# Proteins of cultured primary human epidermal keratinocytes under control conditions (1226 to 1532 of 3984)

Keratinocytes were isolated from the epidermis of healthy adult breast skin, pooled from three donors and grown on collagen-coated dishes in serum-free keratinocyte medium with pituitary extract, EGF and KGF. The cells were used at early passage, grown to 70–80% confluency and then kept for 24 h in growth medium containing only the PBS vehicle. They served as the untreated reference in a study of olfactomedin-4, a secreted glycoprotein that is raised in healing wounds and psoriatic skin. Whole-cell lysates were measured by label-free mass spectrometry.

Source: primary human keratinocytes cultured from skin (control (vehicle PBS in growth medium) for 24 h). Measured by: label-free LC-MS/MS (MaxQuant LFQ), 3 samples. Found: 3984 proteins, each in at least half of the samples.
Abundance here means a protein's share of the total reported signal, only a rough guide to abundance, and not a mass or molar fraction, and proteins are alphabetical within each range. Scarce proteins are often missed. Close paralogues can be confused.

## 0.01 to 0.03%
ABHD10 (Palmitoyl-protein thioesterase ABHD10, mitochondrial) [Q9NUJ1]; ABHD14B (Putative protein-lysine deacylase ABHD14B) [Q96IU4]; ABI1 (Abl interactor 1) [Q8IZP0]; ACAA1 (3-ketoacyl-CoA thiolase, peroxisomal) [P09110]; ACAD9 (Complex I assembly factor ACAD9, mitochondrial) [Q9H845]; ACADM (Medium-chain specific acyl-CoA dehydrogenase, mitochondrial) [P11310]; ACP1 (Low molecular weight phosphotyrosine protein phosphatase) [P24666]; ACSL4 (Long-chain-fatty-acid--CoA ligase 4) [O60488]; ADSS2 (Adenylosuccinate synthetase isozyme 2) [P30520]; AGK (Acylglycerol kinase, mitochondrial) [Q53H12]; AGPS (Alkyldihydroxyacetonephosphate synthase, peroxisomal) [O00116]; AGTRAP (Type-1 angiotensin II receptor-associated protein) [Q6RW13]; AHCYL1 (S-adenosylhomocysteine hydrolase-like protein 1) [O43865]; AIFM1 (Apoptosis-inducing factor 1, mitochondrial) [O95831]; AK3 (GTP:AMP phosphotransferase AK3, mitochondrial) [Q9UIJ7]; AKR1A1 (Aldo-keto reductase family 1 member A1) [P14550]; ALDH3A2 (Aldehyde dehydrogenase family 3 member A2) [P51648]; ANTXR2 (Anthrax toxin receptor 2) [P58335]; ARPC1A (Actin-related protein 2/3 complex subunit 1A) [Q92747]; ATAD3A/ATAD3B (ATPase family AAA domain-containing protein 3A) [Q9NVI7]; ATL2 (Atlastin-2) [Q8NHH9]; ATP6V1C1 (V-type proton ATPase subunit C 1) [P21283]; ATP6V1E1/ATP6V1E2 (V-type proton ATPase subunit E 1) [P36543]; ATP6V1H (V-type proton ATPase subunit H) [Q9UI12]; BAG3 (BAG family molecular chaperone regulator 3) [O95817]; BAX (Apoptosis regulator BAX) [Q07812]; BCAP29 (B-cell receptor-associated protein 29) [Q9UHQ4]; BCLAF1 (Bcl-2-associated transcription factor 1) [Q9NYF8]; BPNT1 (3'(2'),5'-bisphosphate nucleotidase 1) [O95861].
CAVIN1 (Caveolae-associated protein 1) [Q6NZI2]; CDA (Cytidine deaminase) [P32320]; CDCP1 (CUB domain-containing protein 1) [Q9H5V8]; CELF1 (CUGBP Elav-like family member 1) [Q92879]; CHMP2A (Charged multivesicular body protein 2a) [O43633]; CHMP2B (Charged multivesicular body protein 2b) [Q9UQN3]; CHMP4B (Charged multivesicular body protein 4b) [Q9H444]; CIAPIN1 (Anamorsin) [Q6FI81]; CKAP5 (Cytoskeleton-associated protein 5) [Q14008]; CLINT1 (Clathrin interactor 1) [Q14677]; CLNS1A (Methylosome subunit pICln) [P54105]; CMPK1 (UMP-CMP kinase) [P30085]; COA3 (Cytochrome c oxidase assembly factor 3 homolog, mitochondrial) [Q9Y2R0]; COPS3 (COP9 signalosome complex subunit 3) [Q9UNS2]; COPS6 (COP9 signalosome complex subunit 6) [Q7L5N1]; COPS8 (COP9 signalosome complex subunit 8) [Q99627]; CRIP2 (Cysteine-rich protein 2) [P52943]; CRTAP (Cartilage-associated protein) [O75718]; CSDE1 (Cold shock domain-containing protein E1) [O75534]; CSNK2B (Casein kinase II subunit beta) [P67870]; CYC1 (Cytochrome c1, heme protein, mitochondrial) [P08574]; CYRIB (CYFIP-related Rac1 interactor B) [Q9NUQ9]; DCTPP1 (dCTP pyrophosphatase 1) [Q9H773]; DDX17 (Probable ATP-dependent RNA helicase DDX17) [Q92841]; DDX39A (ATP-dependent RNA helicase DDX39A) [O00148]; DDX3X (ATP-dependent RNA helicase DDX3X) [O00571]; DEK (Protein DEK) [P35659]; DFFA (DNA fragmentation factor subunit alpha) [O00273]; DHRS4 (Dehydrogenase/reductase SDR family member 4) [Q9BTZ2].
DHX9 (ATP-dependent RNA helicase A) [Q08211]; DLAT (Dihydrolipoyllysine-residue acetyltransferase component of pyruvate dehydrogenase complex, mitochondrial) [P10515]; DNAJA2 (DnaJ homolog subfamily A member 2) [O60884]; DNAJC3 (DnaJ homolog subfamily C member 3) [Q13217]; DNAJC5 (DnaJ homolog subfamily C member 5) [Q9H3Z4]; DNAJC7 (DnaJ homolog subfamily C member 7) [Q99615]; DNM2 (Dynamin-2) [P50570]; DPP9 (Dipeptidyl peptidase 9) [Q86TI2]; DUT (Deoxyuridine 5'-triphosphate nucleotidohydrolase, mitochondrial) [P33316]; DYNC1LI2 (Cytoplasmic dynein 1 light intermediate chain 2) [O43237]; DYNLL2 (Dynein light chain 2, cytoplasmic) [Q96FJ2]; ECI2 (Enoyl-CoA delta isomerase 2) [O75521]; ECPAS (Proteasome adapter and scaffold protein ECM29) [Q5VYK3]; EHD4 (EH domain-containing protein 4) [Q9H223]; EMC1 (ER membrane protein complex subunit 1) [Q8N766]; EMC7 (Endoplasmic reticulum membrane protein complex subunit 7) [Q9NPA0]; EMC8 (ER membrane protein complex subunit 8) [O43402]; F11R (Junctional adhesion molecule A) [Q9Y624]; FAM162A (Protein FAM162A) [Q96A26]; FEN1 (Flap endonuclease 1) [P39748]; FHL2 (Four and a half LIM domains protein 2) [Q14192]; FKBP5 (Peptidyl-prolyl cis-trans isomerase FKBP5) [Q13451]; FLII (Protein flightless-1 homolog) [Q13045]; GCLC (Glutamate--cysteine ligase catalytic subunit) [P48506]; GCN1 (Stalled ribosome sensor GCN1) [Q92616]; GET3 (ATPase GET3) [O43681]; GFM2 (Ribosome-releasing factor 2, mitochondrial) [Q969S9]; GGH (Gamma-glutamyl hydrolase) [Q92820]; GIPC1 (PDZ domain-containing protein GIPC1) [O14908].
GLG1 (Golgi apparatus protein 1) [Q92896]; GMFB (Glia maturation factor beta) [P60983]; GMPPB (Mannose-1-phosphate guanylyltransferase catalytic subunit beta) [Q9Y5P6]; GNAI3 (Guanine nucleotide-binding protein G(i) subunit alpha-3) [P08754]; GNAS (Guanine nucleotide-binding protein G(s) subunit alpha isoforms XLas) [Q5JWF2]; GNPNAT1 (Glucosamine 6-phosphate N-acetyltransferase) [Q96EK6]; GORASP2 (Golgi reassembly-stacking protein 2) [Q9H8Y8]; GPS1 (COP9 signalosome complex subunit 1) [Q13098]; GSDME (Gasdermin-E) [O60443]; HGS (Hepatocyte growth factor-regulated tyrosine kinase substrate) [O14964]; HMGA1 (High mobility group protein HMG-I/HMG-Y) [P17096]; HMGN2 (Non-histone chromosomal protein HMG-17) [P05204]; HNRNPUL2 (Heterogeneous nuclear ribonucleoprotein U-like protein 2) [Q1KMD3]; HOMER3 (Homer protein homolog 3) [Q9NSC5]; HSBP1 (Heat shock factor-binding protein 1) [O75506]; IDH3B (Isocitrate dehydrogenase [NAD] subunit beta, mitochondrial) [O43837]; IGF2R (Cation-independent mannose-6-phosphate receptor) [P11717]; IL1B (Interleukin-1 beta) [P01584]; IL1RN (Interleukin-1 receptor antagonist protein) [P18510]; INTS7 (Integrator complex subunit 7) [Q9NVH2]; ITGA5 (Integrin alpha-5) [P08648]; ITGA6 (Integrin alpha-6) [P23229]; ITPA (Inosine triphosphate pyrophosphatase) [Q9BY32]; KDSR (3-ketodihydrosphingosine reductase) [Q06136]; KPNA3 (Importin subunit alpha-4) [O00505]; KRT15 (Keratin, type I cytoskeletal 15) [P19012]; LAMA5 (Laminin subunit alpha-5) [O15230]; LAMTOR3 (Ragulator complex protein LAMTOR3) [Q9UHA4]; LBR (Delta(14)-sterol reductase LBR) [Q14739].
LGMN (Legumain) [Q99538]; LRRC47 (Leucine-rich repeat-containing protein 47) [Q8N1G4]; LSM6 (U6 snRNA-associated Sm-like protein LSm6) [P62312]; M0QYT0 (RRM domain-containing protein); MAOB (Amine oxidase [flavin-containing] B) [P27338]; MCFD2 (Multiple coagulation factor deficiency protein 2) [Q8NI22]; ME2 (NAD-dependent malic enzyme, mitochondrial) [P23368]; MEMO1 (Protein MEMO1) [Q9Y316]; MESD (LRP chaperone MESD) [Q14696]; METAP1 (Methionine aminopeptidase 1) [P53582]; MICALL1 (MICAL-like protein 1) [Q8N3F8]; MIX23 (Protein MIX23) [Q4VC31]; MLEC (Malectin) [Q14165]; MOB1A/MOB1B (MOB kinase activator 1A) [Q9H8S9]; MRPS2 (Small ribosomal subunit protein uS2m) [Q9Y399]; MSMO1 (Methylsterol monooxygenase 1) [Q15800]; MTREX (Exosome RNA helicase MTR4) [P42285]; MYCBP (c-Myc-binding protein) [Q99417]; NAPG (Gamma-soluble NSF attachment protein) [Q99747]; NAXE (NAD(P)H-hydrate epimerase) [Q8NCW5]; NDUFA13 (NADH dehydrogenase [ubiquinone] 1 alpha subcomplex subunit 13) [Q9P0J0]; NDUFA5 (NADH dehydrogenase [ubiquinone] 1 alpha subcomplex subunit 5) [Q16718]; NDUFA9 (NADH dehydrogenase [ubiquinone] 1 alpha subcomplex subunit 9, mitochondrial) [Q16795]; NDUFS1 (NADH-ubiquinone oxidoreductase 75 kDa subunit, mitochondrial) [P28331]; NDUFS3 (NADH dehydrogenase [ubiquinone] iron-sulfur protein 3, mitochondrial) [O75489]; NDUFV1 (NADH dehydrogenase [ubiquinone] flavoprotein 1, mitochondrial) [P49821]; NIPSNAP1 (Protein NipSnap homolog 1) [Q9BPW8]; NIPSNAP3A (Protein NipSnap homolog 3A) [Q9UFN0]; NIT2 (Omega-amidase NIT2) [Q9NQR4].
NMT1 (Glycylpeptide N-tetradecanoyltransferase 1) [P30419]; NOC3L (Nucleolar complex protein 3 homolog) [Q8WTT2]; NOP58 (Nucleolar protein 58) [Q9Y2X3]; NPC1 (NPC intracellular cholesterol transporter 1) [O15118]; NPTN (Neuroplastin) [Q9Y639]; NSUN2 (RNA cytosine C(5)-methyltransferase NSUN2) [Q08J23]; NUDCD1 (NudC domain-containing protein 1) [Q96RS6]; NUDCD3 (NudC domain-containing protein 3) [Q8IVD9]; OGA (Protein O-GlcNAcase) [O60502]; OGDH (2-oxoglutarate dehydrogenase complex component E1) [Q02218]; OPTN (Optineurin) [Q96CV9]; OSTF1 (Osteoclast-stimulating factor 1) [Q92882]; P4HA1 (Prolyl 4-hydroxylase subunit alpha-1) [P13674]; PACSIN2 (Protein kinase C and casein kinase substrate in neurons protein 2) [Q9UNF0]; PAPSS1 (Bifunctional 3'-phosphoadenosine 5'-phosphosulfate synthase 1) [O43252]; PBDC1 (Protein PBDC1) [Q9BVG4]; PCYT1A (Choline-phosphate cytidylyltransferase A) [P49585]; PDLIM4 (PDZ and LIM domain protein 4) [P50479]; PDLIM7 (PDZ and LIM domain protein 7) [Q9NR12]; PELO (Protein pelota homolog) [Q9BRX2]; PEPD (Xaa-Pro dipeptidase) [P12955]; PFDN5 (Prefoldin subunit 5) [Q99471]; PIN1 (Peptidyl-prolyl cis-trans isomerase NIMA-interacting 1) [Q13526]; PIP4K2C (Phosphatidylinositol 5-phosphate 4-kinase type-2 gamma) [Q8TBX8]; PKP3 (Plakophilin-3) [Q9Y446]; PMPCB (Mitochondrial-processing peptidase subunit beta) [O75439]; POFUT1 (GDP-fucose protein O-fucosyltransferase 1) [Q9H488]; PON2 (Serum paraoxonase/arylesterase 2) [Q15165]; POR (NADPH--cytochrome P450 reductase) [P16435].
PPP1R7 (Protein phosphatase 1 regulatory subunit 7) [Q15435]; PPP3R1 (Calcineurin subunit B type 1) [P63098]; PPP5C (Serine/threonine-protein phosphatase 5) [P53041]; PRKACA (cAMP-dependent protein kinase catalytic subunit alpha) [P17612]; PRKAR2A (cAMP-dependent protein kinase type II-alpha regulatory subunit) [P13861]; PRRC1 (Protein PRRC1) [Q96M27]; PRXL2A (Peroxiredoxin-like 2A) [Q9BRX8]; PSIP1 (PC4 and SFRS1-interacting protein) [O75475]; PSMB8 (Proteasome subunit beta type-8) [P28062]; PSMD5 (26S proteasome non-ATPase regulatory subunit 5) [Q16401]; PTBP3 (Polypyrimidine tract-binding protein 3) [O95758]; PTRH2 (Peptidyl-tRNA hydrolase 2, mitochondrial) [Q9Y3E5]; PUS1 (Pseudouridylate synthase 1 homolog) [Q9Y606]; PYGM (Glycogen phosphorylase, muscle form) [P11217]; QDPR (Dihydropteridine reductase) [P09417]; RAB35 (Ras-related protein Rab-35) [Q15286]; RAB3D (Ras-related protein Rab-3D) [O95716]; RAD23A (UV excision repair protein RAD23 homolog A) [P54725]; RCC1 (Regulator of chromosome condensation) [P18754]; RCC2 (Protein RCC2) [Q9P258]; RCN2 (Reticulocalbin-2) [Q14257]; RER1 (Protein RER1) [O15258]; RHOG (Rho-related GTP-binding protein RhoG) [P84095]; RMDN1 (Regulator of microtubule dynamics protein 1) [Q96DB5]; RPE (Ribulose-phosphate 3-epimerase) [Q96AT9]; RPL29 (Large ribosomal subunit protein eL29) [P47914]; RSU1 (Ras suppressor protein 1) [Q15404]; RTCB (RNA-splicing ligase RtcB homolog) [Q9Y3I0]; S100A8 (Protein S100-A8) [P05109].
S100A9 (Protein S100-A9) [P06702]; SAMM50 (Sorting and assembly machinery component 50 homolog) [Q9Y512]; SCAMP1 (Secretory carrier-associated membrane protein 1) [O15126]; SCFD1 (Sec1 family domain-containing protein 1) [Q8WVM8]; SEC13 (Protein SEC13 homolog) [P55735]; SEC23A (Protein transport protein Sec23A) [Q15436]; SEC62 (Translocation protein SEC62) [Q99442]; SEC63 (Translocation protein SEC63 homolog) [Q9UGP8]; SERF2 (Small EDRK-rich factor 2) [P84101]; SF3A2 (Splicing factor 3A subunit 2) [Q15428]; SF3B2 (Splicing factor 3B subunit 2) [Q13435]; SFXN3 (Sideroflexin-3) [Q9BWM7]; SH3GL1 (Endophilin-A2) [Q99961]; SH3KBP1 (SH3 domain-containing kinase-binding protein 1) [Q96B97]; SLC35F6 (Solute carrier family 35 member F6) [Q8N357]; SLC38A2 (Sodium-coupled neutral amino acid symporter 2) [Q96QD8]; SLC4A7 (Sodium bicarbonate cotransporter 3) [Q9Y6M7]; SLK (STE20-like serine/threonine-protein kinase) [Q9H2G2]; SMAP (Small acidic protein) [O00193]; SNAP23 (Synaptosomal-associated protein 23) [O00161]; SNRNP200 (U5 small nuclear ribonucleoprotein 200 kDa helicase) [O75643]; SNRPB2 (U2 small nuclear ribonucleoprotein B'') [P08579]; SNRPC (U1 small nuclear ribonucleoprotein C) [P09234]; SNX1 (Sorting nexin-1) [Q13596]; SNX12 (Sorting nexin-12) [Q9UMY4]; SNX6 (Sorting nexin-6) [Q9UNH7]; SOAT1 (Sterol O-acyltransferase 1) [P35610]; SOD2 (Superoxide dismutase [Mn], mitochondrial) [P04179]; SORD (Sorbitol dehydrogenase) [Q00796].
SPEN (Msx2-interacting protein) [Q96T58]; SPPL2A (Signal peptide peptidase-like 2A) [Q8TCT8]; SPRR1B/SPRR1A (Cornifin-B) [P22528]; SPTBN1 (Spectrin beta chain, non-erythrocytic 1) [Q01082]; SPTLC1 (Serine palmitoyltransferase 1) [O15269]; SQLE (Squalene monooxygenase) [Q14534]; SRRM1 (Serine/arginine repetitive matrix protein 1) [Q8IYB3]; SRSF11 (Serine/arginine-rich splicing factor 11) [Q05519]; STAT1 (Signal transducer and activator of transcription 1-alpha/beta) [P42224]; SUCLG2 (Succinate--CoA ligase [GDP-forming] subunit beta, mitochondrial) [Q96I99]; SYPL1 (Synaptophysin-like protein 1) [Q16563]; TES (Testin) [Q9UGI8]; TIGAR (Fructose-2,6-bisphosphatase TIGAR) [Q9NQ88]; TIMM10 (Mitochondrial import inner membrane translocase subunit Tim10) [P62072]; TIMM44 (Mitochondrial import inner membrane translocase subunit TIM44) [O43615]; TIMM8A (Mitochondrial import inner membrane translocase subunit Tim8 A) [O60220]; TIPRL (TIP41-like protein) [O75663]; TMBIM1 (Protein lifeguard 3) [Q969X1]; TMEM106B (Transmembrane protein 106B) [Q9NUM4]; TMEM41B (Transmembrane protein 41B) [Q5BJD5]; TMX1 (Thioredoxin-related transmembrane protein 1) [Q9H3N1]; TOMM34 (Mitochondrial import receptor subunit TOM34) [Q15785]; TOMM7 (Mitochondrial import receptor subunit TOM7 homolog) [Q9P0U1]; TRIM29 (Tripartite motif-containing protein 29) [Q14134]; TRIP13 (Pachytene checkpoint protein 2 homolog) [Q15645]; TSG101 (Tumor susceptibility gene 101 protein) [Q99816]; TSNAX (Translin-associated protein X) [Q99598]; TTC1 (Tetratricopeptide repeat protein 1) [Q99614]; TUBB2B/TUBB2A (Tubulin beta-2B chain) [Q9BVA1].
TXN2 (Thioredoxin, mitochondrial) [Q99757]; TXNDC9 (Thioredoxin domain-containing protein 9) [O14530]; UBE2Z (Ubiquitin-conjugating enzyme E2 Z) [Q9H832]; UBQLN2 (Ubiquilin-2) [Q9UHD9]; UMPS (Uridine 5'-monophosphate synthase) [P11172]; UPF1 (Regulator of nonsense transcripts 1) [Q92900]; UQCR10 (Cytochrome b-c1 complex subunit 9) [Q9UDW1]; UROD (Uroporphyrinogen decarboxylase) [P06132]; VPS4A (Vacuolar protein sorting-associated protein 4A) [Q9UN37]; WASHC4 (WASH complex subunit 4) [Q2M389]; WDFY1 (WD repeat and FYVE domain-containing protein 1) [Q8IWB7]; XPNPEP1 (Xaa-Pro aminopeptidase 1) [Q9NQW7]; YTHDF3 (YTH domain-containing family protein 3) [Q7Z739]; ZNF185 (Zinc finger protein 185) [O15231].

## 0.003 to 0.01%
AK1 (Adenylate kinase isoenzyme 1) [P00568]; ALDH2 (Aldehyde dehydrogenase, mitochondrial) [P05091]; ATP6V1G1 (V-type proton ATPase subunit G 1) [O75348]; BAG6 (Large proline-rich protein BAG6) [P46379]; BAIAP2 (BAR/IMD domain-containing adapter protein 2) [Q9UQB8]; CCDC6 (Coiled-coil domain-containing protein 6) [Q16204]; CD2AP (CD2-associated protein) [Q9Y5K6]; CISD2 (CDGSH iron-sulfur domain-containing protein 2) [Q8N5K1]; CUL5 (Cullin-5) [Q93034]; DDX1 (ATP-dependent RNA helicase DDX1) [Q92499]; EIF5B (Eukaryotic translation initiation factor 5B) [O60841]; ELP2 (Elongator complex protein 2) [Q6IA86]; FIS1 (Mitochondrial fission 1 protein) [Q9Y3D6]; GLB1 (Beta-galactosidase) [P16278]; IKBIP (Inhibitor of nuclear factor kappa-B kinase-interacting protein) [Q70UQ0]; NDUFA6 (NADH dehydrogenase [ubiquinone] 1 alpha subcomplex subunit 6) [P56556]; NDUFAF4 (NADH dehydrogenase [ubiquinone] 1 alpha subcomplex assembly factor 4) [Q9P032].
NMD3 (60S ribosomal export protein NMD3) [Q96D46]; NOC2L (Nucleolar complex protein 2 homolog) [Q9Y3T9]; OSBP (Oxysterol-binding protein 1) [P22059]; PABPN1 (Polyadenylate-binding protein 2) [Q86U42]; PNPT1 (Polyribonucleotide nucleotidyltransferase 1, mitochondrial) [Q8TCS8]; PRPS1 (Ribose-phosphate pyrophosphokinase 1) [P60891]; RAB5B (Ras-related protein Rab-5B) [P61020]; SACM1L (Phosphatidylinositol-3-phosphatase SAC1) [Q9NTJ5]; SDCBP (Syntenin-1) [O00560]; SH3BGRL (Adapter SH3BGRL) [O75368]; STX12 (Syntaxin-12) [Q86Y82]; TACO1 (Translational activator of cytochrome c oxidase 1) [Q9BSH4]; THRAP3 (Thyroid hormone receptor-associated protein 3) [Q9Y2W1]; UNC45A (Protein unc-45 homolog A) [Q9H3U1]; ZFP36L1 (mRNA decay activator protein ZFP36L1) [Q07352].